**RPS14B – Small ribosomal subunit protein uS11y in Arabidopsis thaliana**

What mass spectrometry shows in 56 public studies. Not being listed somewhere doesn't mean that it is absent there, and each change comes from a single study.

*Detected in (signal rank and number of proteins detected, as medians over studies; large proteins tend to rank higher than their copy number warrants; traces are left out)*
* mature pollen	rank 33 of 3700 (1 study)
* cell suspension culture	rank 110 of 4800 (1 study)
* seed	rank 120 of 4600 (2 studies, 99 to 140)
* embryo	rank 96 of 1900 (1 study)
* cultured cells	rank 170 of 5100 (2 studies, 57 to 280)
* leaf trichomes	rank 87 of 940 (1 study)
* root	rank 240 of 4700 (4 studies, 64 to 3400)
* whole plant	rank 320 of 4800 (4 studies, 92 to 820)
* shoot	rank 310 of 4100 (4 studies, 200 to 3000)
* seedling (Arabidopsis thaliana with Actinacidiphila bryophytorum)	rank 280 of 2400 (1 study)
* leaf	rank 250 of 2000 (8 studies, middle half 210 to 340)
* seedling (Arabidopsis thaliana with Actinacidiphila cocklensis)	rank 280 of 2400 (1 study)
* seedling	rank 420 of 3800 (17 studies, middle half 250 to 620)
* rosette	rank 410 of 1600 (3 studies, 110 to 1100)

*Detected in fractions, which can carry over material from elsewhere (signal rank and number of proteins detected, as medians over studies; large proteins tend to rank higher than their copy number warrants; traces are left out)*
* seed, polysomes	rank 26 of 5300 (1 study)
* leaf, membranes	rank 58 of 2600 (1 study)
* cell suspension culture, soluble fraction	rank 91 of 6000 (1 study)
* root, plasma membrane	rank 110 of 4800 (1 study)
* leaf, thylakoid membranes	rank 130 of 2000 (1 study)
* seed, monosomes	rank 240 of 6300 (1 study)
* chloroplasts	rank 590 of 3700 (1 study)
* cotyledon, soluble fraction	rank 500 of 1800 (1 study)
* hypocotyl, cytosol	rank 810 of 2900 (1 study)

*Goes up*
* Arabidopsis thaliana suspension cell cultures; phosphate vs phosphate-starved: 1.5-fold (n=4)
* roots of Arabidopsis thaliana seedlings; G. diazotrophicus PAL5 volatiles (21 days) vs no volatiles: 4.5-fold (n=3)
* whole seedlings of Arabidopsis thaliana Col-0 grown 3 days in the dark; 96 h white light vs 0 h (etiolated): 2-fold (n=3)

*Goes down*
* seeds of Arabidopsis thaliana accession Cvi-0 vs seeds of Arabidopsis thaliana accession Col-0; Cvi-0 vs Col-0, imbibed seeds, monosomal fraction: 3.7-fold (n=3)
* seeds of Arabidopsis thaliana accession Cvi-0 vs seeds of Arabidopsis thaliana accession Col-0; Cvi-0 vs Col-0, imbibed seeds, polysomal fraction: 2.2-fold (n=3)

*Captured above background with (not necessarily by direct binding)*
* pull-downs from leaves of four-week-old Arabidopsis thaliana plants 24 h after inoculation with Pseudomonas syringae pv. maculicola ES4326; M1-linked tetraubiquitin pull-down vs monoubiquitin: quantified only in M1 chains (n=3)
* anti-GFP pull-downs from leaves of adult Arabidopsis thaliana plants inoculated with Pseudomonas syringae pv. tomato DC3000 hrcC-; YFP-RH3 pull-down vs untransformed control, Pst DC3000 hrcC- inoculated: 5.7-fold (n=3)
* anti-GFP pull-downs from leaves of adult Arabidopsis thaliana plants inoculated with Pseudomonas syringae pv. tomato DC3000 (HopZ1a); YFP-RH3 pull-down vs untransformed control, Pst DC3000 (HopZ1a) inoculated: 3.7-fold (n=3)
* anti-GFP pull-downs from 4-day-old Arabidopsis thaliana seedlings; TPLATE-GFP pull-down vs Col-0 control: quantified only in TPLATE-GFP (n=3)
* streptavidin pull-downs from 7-day-old Arabidopsis thaliana seedlings expressing TurboID-Venus-ROP6 vs streptavidin pull-downs from 7-day-old Arabidopsis thaliana seedlings expressing TurboID-YFP; TurboID-ROP6 pull-down vs TurboID-YFP alone, both mock-treated: 9.3-fold (n=3)
* streptavidin pull-downs from 7-day-old Arabidopsis thaliana seedlings expressing TurboID-Venus-ROP6 vs streptavidin pull-downs from 7-day-old Arabidopsis thaliana seedlings expressing TurboID-YFP; TurboID-ROP6 pull-down vs TurboID-YFP alone, both IAA-treated: 2.9-fold (n=3)